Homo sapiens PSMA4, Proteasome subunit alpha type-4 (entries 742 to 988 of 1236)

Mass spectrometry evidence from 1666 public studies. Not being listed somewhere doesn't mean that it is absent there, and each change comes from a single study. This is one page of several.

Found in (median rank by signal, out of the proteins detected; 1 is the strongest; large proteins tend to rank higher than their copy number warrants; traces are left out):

• metastatic tumor | #650 of 2100 (1 study)
• frontal cortex | #850 of 3500 (6 studies, 520 to 1200)
• epiretinal membrane | #490 of 1200 (1 study)
• gingival crevicular fluid | #430 of 880 (1 study)
• parietal cortex | #880 of 3700 (1 study)
• cerebral cortex | #980 of 4600 (6 studies, 350 to 1500)
• SK-BR-3 cells | #1100 of 5600 (3 studies, 610 to 1300)
• tumor | #1100 of 6200 (1 study)
• OSU-CLL cells | #420 of 840 (1 study)
• skeletal muscle myotubes | #850 of 3400 (2 studies, 780 to 920)
• proximal colon | #570 of 1600 (1 study)
• mesangial cells | #1200 of 6800 (1 study)
• epidermis of skin equivalent | #880 of 3700 (1 study)
• blood platelets | #740 of 2600 (4 studies, 490 to 1500)
• small intestine epithelium | #440 of 890 (1 study)
• small airway | #750 of 2600 (1 study)
• TEX cells | #1200 of 6800 (1 study)
• UPMM2 cells | #800 of 3000 (1 study)
• placental villi (Homo sapiens with Zika virus) | #840 of 3200 (1 study)
• RS4;11 cells | #1100 of 5800 (1 study)
• terminal ileum | #580 of 1500 (1 study)
• OE33 cells | #1000 of 4600 (2 studies, 460 to 1500)
• HMC3 cells | #1300 of 8100 (2 studies, 520 to 2100)
• placental villi | #850 of 3200 (1 study)
• menstrual blood-derived mesenchymal stem cells | #530 of 1300 (1 study)
• type 1 skeletal muscle fibers | #650 of 1900 (1 study)
• EBC-1 cells | #1100 of 5000 (2 studies, 910 to 1200)
• LM2 cells | #1300 of 7400 (1 study)
• HEK293T cells (Homo sapiens with Severe acute respiratory syndrome coronavirus 2) | #1100 of 5200 (1 study)
• ERα-CALUX cells | #1000 of 4700 (1 study)
• uterine fluid | #750 of 2400 (1 study)
• amniotic fluid cells | #800 of 2700 (1 study)
• intervertebral disc | #570 of 1400 (1 study)
• HCT-15 cells | #1200 of 5900 (2 studies, 280 to 2100)
• vagina (microbial community with Homo sapiens) | #350 of 520 (1 study)
• cardiac microtissue | #890 of 3300 (1 study)
• medulla oblongata | #840 of 2900 (1 study)
• HBLAK cells | #760 of 2400 (1 study)
• inner limiting membrane | #400 of 670 (1 study)
• 3D intestinal model (Homo sapiens with Entamoeba histolytica) | #550 of 1200 (1 study)
• tubulointerstitium | #560 of 1300 (1 study)
• sonicate fluid | #820 of 2700 (1 study)
• cartilage | #390 of 620 (1 study)
• saliva | #440 of 790 (5 studies, 340 to 600)
• BPH1 cells | #620 of 1600 (1 study)
• UPMM3 cells | #900 of 3200 (1 study)
• proximal tubular epithelial cells | #1300 of 6400 (1 study)
• subcutaneous adipose tissue | #750 of 2200 (3 studies, 320 to 760)
• right atrial appendage | #990 of 3900 (1 study)
• iris | #840 of 2800 (1 study)
• nasal mucosa | #1000 of 4000 (1 study)
• differentiated neural progenitor cells | #1200 of 5900 (1 study)
• subplate | #460 of 830 (1 study)
• exocrine pancreas parenchyma | #800 of 2500 (1 study)
• LX-2 cells | #1400 of 7300 (2 studies, 280 to 2500)
• SUIT-2.028 cells | #680 of 1700 (1 study)
• HFE cells | #670 of 1700 (1 study)
• skin dermal-epidermal junction | #500 of 920 (1 study)
• mitral valve | #900 of 3000 (1 study)
• visceral adipose tissue | #780 of 2300 (3 studies, 350 to 1500)
• oocytes | #730 of 1900 (1 study)
• A375R cells | #1200 of 5600 (1 study)
• urothelial tumor cells | #1000 of 3700 (1 study)
• BJ fibroblasts | #830 of 2500 (1 study)
• trophectoderm stem cells | #920 of 3000 (1 study)
• RH36 cells | #1100 of 4300 (1 study)
• kidney tubulointerstitium | #1400 of 6800 (1 study)
• dorsolateral prefrontal cortex | #900 of 2800 (1 study)
• MEL202 R625G-DEG cells | #1500 of 7900 (1 study)
• JJN-3 cells | #1600 of 8400 (1 study)
• white matter | #1000 of 3600 (3 studies, 620 to 1100)
• heart left ventricle | #940 of 3100 (5 studies, 720 to 1300)
• Huh7 cells (Homo sapiens with MERS coronavirus) | #1400 of 6900 (1 study)
• myospheres | #850 of 2500 (1 study)
• type 2 skeletal muscle fibers | #750 of 1900 (1 study)
• internal thoracic artery endothelial cells | #940 of 3000 (1 study)
• gingival epithelial cells | #580 of 1100 (1 study)
• T2 cells | #1200 of 4700 (1 study)
• occipital cortex | #1100 of 3800 (1 study)
• femoral artery | #1100 of 3600 (1 study)
• NCI-H929 cells | #1600 of 8500 (1 study)
• intestine | #820 of 2200 (1 study)
• lung airway cells | #680 of 1500 (1 study)
• HK-2 cells | #1200 of 4600 (2 studies, 970 to 1400)
• MDA-MB-435 cells | #800 of 2000 (1 study)
• breast lobules | #540 of 900 (1 study)
• VM-Cub-1 cells | #880 of 2400 (1 study)
• intestinal organoids | #630 of 1200 (2 studies, 350 to 910)
• ML-2 cells | #1400 of 5800 (1 study)
• tear fluid and conjunctival cells | #610 of 1100 (1 study)
• MCF7-TR cells | #660 of 1300 (1 study)
• craniopharyngioma | #1100 of 3600 (1 study)
• cerebellum | #1100 of 3700 (5 studies, 620 to 1700)
• melanoma tumor | #970 of 2700 (1 study)
• adrenal medulla | #930 of 2400 (1 study)
• glomerulus | #820 of 1800 (5 studies, 250 to 1200)
• urothelial tumoroids | #1200 of 3800 (1 study)
• BeWo b30 cells | #1200 of 4000 (1 study)
• cancer cell lines | #1600 of 6900 (2 studies, 430 to 2900)
• uterosacral ligament | #590 of 870 (1 study)
• NBL-S cells | #1200 of 3900 (1 study)
• K029A cells | #1600 of 6600 (1 study)
• bronchial epithelial cells | #1200 of 3700 (3 studies, 480 to 1600)
• bronchial epithelial cells (Homo sapiens with Severe acute respiratory syndrome-related coronavirus) | #1500 of 5400 (1 study)
• bronchial epithelial cells (Homo sapiens with Severe acute respiratory syndrome coronavirus 2) | #1500 of 5400 (1 study)
• pluripotent stem cell-derived neurons | #1300 of 4100 (1 study)
• glioblastoma stem cells | #1100 of 2900 (2 studies, 540 to 1700)
• 1411H cells | #940 of 2100 (1 study)
• naive pluripotent stem cells | #1400 of 4300 (1 study)
• SNU-423 cells | #1700 of 6600 (1 study)
• D283 Med cells | #2000 of 9600 (1 study)
• NLF cells | #1300 of 3600 (1 study)
• H1975 cells | #1200 of 3000 (1 study)
• OV231 cells | #1800 of 7200 (1 study)
• seminal vesicle | #920 of 1800 (1 study)
• colorectal cancer organoids | #1500 of 4600 (4 studies, 200 to 2600)
• pancreatic tumor stroma | #940 of 1900 (1 study)
• Hep3B2.1-7 cells | #1800 of 6600 (1 study)
• HGEK-16 gingival keratinocytes (Homo sapiens with Aggregatibacter aphrophilus with Aggregatibacter actinomycetemcomitans) | #1300 of 3300 (1 study)
• epithelium overlying fibroblastic foci | #1100 of 2500 (1 study)
• Expi293F cells | #1300 of 3400 (1 study)
• occipital artery | #1400 of 4200 (1 study)
• HGEK-16 gingival keratinocytes | #1200 of 3100 (1 study)
• cerebellar cortex | #870 of 1500 (1 study)
• carotid artery | #1000 of 2200 (1 study)
• HGEK-16 gingival keratinocytes (Homo sapiens with Aggregatibacter actinomycetemcomitans) | #1300 of 3300 (1 study)
• bile duct | #1500 of 4600 (1 study)
• trigeminal ganglion | #1100 of 2300 (1 study)
• thyroid | #1000 of 1900 (3 studies, 780 to 1200)
• perirhinal cortex | #1600 of 4900 (1 study)
• appendix | #1000 of 2000 (1 study)
• KMS-34 cells | #1600 of 4700 (1 study)
• PEO1 cells | #1800 of 6300 (1 study)
• HFF cells infected with parasites (Toxoplasma gondii with Homo sapiens) | #1500 of 4000 (1 study)
• urine | #1100 of 2300 (2 studies, 830 to 1400)
• prefrontal cortex | #950 of 1600 (3 studies, 840 to 1200)
• BxPC-3 cells | #1400 of 3300 (3 studies, 580 to 1500)
• glioblastoma tumor | #1300 of 3100 (1 study)
• paraganglioma | #1400 of 3500 (1 study)
• temporal artery | #1600 of 4200 (1 study)
• HGEK-16 gingival keratinocytes (Homo sapiens with Aggregatibacter aphrophilus) | #1400 of 3300 (1 study)
• hippocampus | #1600 of 4100 (4 studies, 900 to 2400)
• premotor cortex | #1500 of 3700 (1 study)
• entorhinal cortex | #1800 of 4800 (1 study)
• temporal cortex | #1800 of 4800 (2 studies, 920 to 2700)
• MKN45 cells | #1300 of 2400 (1 study)
• HFE145 cells | #1300 of 2400 (1 study)
• chorionic villi | #1000 of 1500 (1 study)
• fibroblasts (Homo sapiens with Human betaherpesvirus 5) | #2200 of 6900 (1 study)
• intracellular in epithelial cells (Pseudomonas aeruginosa with Homo sapiens) | #1800 of 4200 (1 study)
• QH cells | #1700 of 3500 (1 study)
• diffuse intrinsic pontine glioma cells | #1400 of 2600 (1 study)
• meibomian gland carcinoma cells | #1700 of 3800 (1 study)
• soleus muscle | #2000 of 4700 (2 studies, 460 to 3600)
• RC-K8 cells | #2700 of 7800 (1 study)
• SW480 and SW620 cells | #1800 of 3700 (1 study)
• left atrial appendage | #1400 of 2200 (1 study)
• muscle-tendon tissue | #1700 of 3000 (1 study)
• mammary xenograft tumor (Homo sapiens with Mus musculus) | #2900 of 8100 (1 study)
• ACH-3P cells | #1600 of 2600 (1 study)
• kidney tubules | #2400 of 5000 (1 study)
• CA1 region of hippocampus | #2500 of 5300 (1 study)
• MCF7 and T47D cells | #2900 of 7400 (1 study)
• 451Lu cells | #2200 of 4000 (1 study)
• motor cortex | #2100 of 3000 (1 study)

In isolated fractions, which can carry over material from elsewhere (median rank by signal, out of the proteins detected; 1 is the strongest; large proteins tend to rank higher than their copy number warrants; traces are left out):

• LNCaP cells, extracellular vesicles | #50 of 3800 (1 study)
• endothelial cells, extracellular vesicles | #41 of 1100 (1 study)
• cingulate gyrus, sarkosyl-insoluble fraction | #47 of 1100 (1 study)
• red blood cells, membrane vesicles | #32 of 410 (1 study)
• LS1034 cells, culture medium | #130 of 5700 (1 study)
• red blood cells, membranes | #50 of 770 (2 studies, 36 to 64)
• blood, depleted of abundant proteins | #69 of 1100 (1 study)
• AGS cells, extracellular vesicles (Homo sapiens with Helicobacter pylori) | #91 of 1600 (1 study)
• breast fibroblasts, extracellular vesicles | #79 of 1100 (1 study)
• pancreatic ductal adenocarcinoma cells, secretome | #130 of 3100 (1 study)
• ASC52telo cells, extracellular vesicles | #150 of 3700 (1 study)
• mesenchymal stromal cells, extracellular vesicles | #120 of 2200 (1 study)
• AGS cells, extracellular vesicles | #100 of 1400 (1 study)
• MDA-MB-231 cells, cytosol | #200 of 4200 (1 study)
• Brodmann area 39 cortex, sarkosyl-insoluble fraction | #110 of 1200 (1 study)
• HEK293F cells, cytosol | #160 of 2900 (1 study)
• hippocampus, lysis buffer extract | #210 of 4300 (1 study)
• RKO cells, culture medium | #160 of 2200 (1 study)
• spinal microtissues, culture medium | #97 of 830 (1 study)
• HEK293F cells, cytoplasm | #260 of 5700 (1 study)
• SW480 cells, culture medium | #200 of 3700 (2 studies, 110 to 300)
• HEK293T cells, extracellular vesicles | #160 of 2100 (2 studies)
• HPDE cells, culture medium | #160 of 2000 (1 study)
• frontal cortex, sarkosyl-insoluble fraction | #170 of 2100 (1 study)
• hippocampus, RIPA buffer extract | #240 of 4200 (1 study)
• BLaER1 cells, chromatin | #260 of 4800 (1 study)
• Man-13 embryonic stem cells, culture medium | #180 of 2300 (1 study)
• vascular smooth muscle cells, extracellular vesicles | #240 of 3900 (1 study)
• HUVEC, culture medium | #220 of 3100 (1 study)
• PC-3 cells, extracellular vesicles | #240 of 3600 (1 study)
• RL95-2 cells, extracellular vesicles | #150 of 1400 (1 study)
• MIA PaCa-2 cells, culture medium | #210 of 2600 (2 studies, 190 to 220)
• MHCC97L cells, culture medium | #140 of 1100 (1 study)
• HCT116 cells, culture medium | #210 of 2400 (2 studies, 180 to 230)
• NGP cells, plasma membrane | #320 of 5500 (1 study)
• HEK293 cells, cytosol | #200 of 2200 (2 studies, 65 to 340)
• IMR-90 cells, soluble fraction | #360 of 7100 (1 study)
• HaCaT cells, culture medium | #140 of 1100 (1 study)
• H1299 cells, nuclear inclusions | #250 of 3300 (1 study)
• U2OS cells, nucleus | #240 of 3100 (1 study)
• AC16 cells, extracellular vesicles | #200 of 2000 (1 study)
• neuroblastoma tumoroids, culture medium | #150 of 1200 (1 study)
• 3D bone model, culture medium | #210 of 2300 (1 study)
• HEK293T cells, microsomes | #370 of 6400 (1 study)
• A549 cells, culture medium | #250 of 2900 (2 studies, 230 to 260)
• colorectal cancer cell lines, culture medium | #300 of 4100 (1 study)
• lung cancer cell lines, culture medium | #300 of 4100 (1 study)
• apoptotic bodies, extracellular vesicles | #220 of 2200 (1 study)
• breast cancer cell lines, culture medium | #180 of 1500 (1 study)
• Huh7 cells, culture medium | #180 of 1400 (1 study)
• iPSC-derived cardiomyocytes, culture medium | #190 of 1500 (1 study)
• foreskin fibroblasts, nucleus | #320 of 4500 (1 study)
• PLB-985 cells, extracellular vesicles | #190 of 1500 (1 study)
• brain microvascular endothelial cells, extracellular vesicles (Homo sapiens with Escherichia coli) | #170 of 1200 (1 study)
• BEAS-2B cells, cytoplasm | #300 of 3800 (1 study)
• myotubes, culture medium | #250 of 2500 (1 study)
• DiFi cells, extracellular nanoparticles | #180 of 1300 (1 study)
• pancreatic cancer cells, culture medium | #180 of 1300 (1 study)
• BxPC-3 cells, culture medium | #250 of 2600 (1 study)
• KM12L4a cells, culture medium | #260 of 2700 (1 study)
• HEK293 cells, culture medium | #220 of 1900 (2 studies, 200 to 240)
• LoVo cells, culture medium | #230 of 2100 (1 study)
• pancreatic cancer stem cells, culture medium | #190 of 1400 (1 study)
• retina, lysis buffer extract | #340 of 4400 (1 study)
• 16HBE14o- cells, extracellular vesicles | #150 of 830 (1 study)
• HD-MB03 cells, nucleus | #240 of 2200 (1 study)
• PLB-985 cells, extracellular vesicles (Homo sapiens with Aspergillus fumigatus) | #210 of 1500 (1 study)
• MT-2 cells, culture medium (Homo sapiens with human T-lymphotropic virus 1) | #150 of 830 (1 study)
• C-33 A cells, cytoplasm | #260 of 2300 (1 study)
• Jurkat cells, extracellular vesicles | #300 of 3100 (2 studies, 220 to 380)
• HT-29 cells, culture medium | #250 of 2200 (1 study)
• MCF-7 cells, culture medium | #130 of 580 (1 study)
• MCF-7 cells, extracellular vesicles | #250 of 2100 (3 studies, 240 to 320)
• K562 cells, NP-40-soluble fraction | #400 of 5400 (1 study)
• foreskin fibroblasts, cytoplasm | #430 of 5900 (1 study)
• bronchial epithelial cells, mucus | #350 of 4000 (1 study)
• naive pluripotent stem cells, chromatin | #420 of 5600 (1 study)
• glioblastoma cells, culture medium | #270 of 2300 (2 studies, 240 to 310)
• middle frontal gyrus, membranes | #230 of 1700 (1 study)
• brain microvascular endothelial cells, culture medium | #240 of 1700 (1 study)
• engineered vascular tissue, soluble extract | #520 of 8100 (1 study)
• fibroblasts, cytosol (Homo sapiens with Murine respirovirus) | #450 of 5900 (1 study)